**Anti-HA pull-down of HA-tagged CXCR4 from human SUDHL4 B-cell lymphoma cells versus untagged cells**

CXCR4 is a G protein-coupled chemokine receptor on immune cells that binds CXCL12 through its major subpocket. A separate minor subpocket can be engaged by small ligands such as NP1411. Here, HA-tagged CXCR4 was immunoprecipitated with anti-HA beads from unstimulated SUDHL4 B-cell lymphoma cells and compared with the same pull-down from wild-type SUDHL4 cells lacking the tag, which defines nonspecific background binding.

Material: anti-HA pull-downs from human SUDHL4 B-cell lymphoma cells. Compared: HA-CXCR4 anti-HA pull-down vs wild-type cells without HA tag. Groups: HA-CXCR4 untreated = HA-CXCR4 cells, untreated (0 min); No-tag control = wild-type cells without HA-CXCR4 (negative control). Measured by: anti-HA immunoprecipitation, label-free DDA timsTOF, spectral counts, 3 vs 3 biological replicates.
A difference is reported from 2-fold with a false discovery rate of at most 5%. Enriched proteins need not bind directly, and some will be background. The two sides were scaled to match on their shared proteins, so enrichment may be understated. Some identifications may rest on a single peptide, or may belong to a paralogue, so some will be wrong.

Of 5572 proteins tested, 1 was enriched.

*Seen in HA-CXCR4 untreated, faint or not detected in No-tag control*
CXCR4 (C-X-C chemokine receptor type 4): 3/3 replicates.

The tagged receptor was detected in all HA-CXCR4 pull-downs and not in the untagged controls, which confirms that the bait was captured.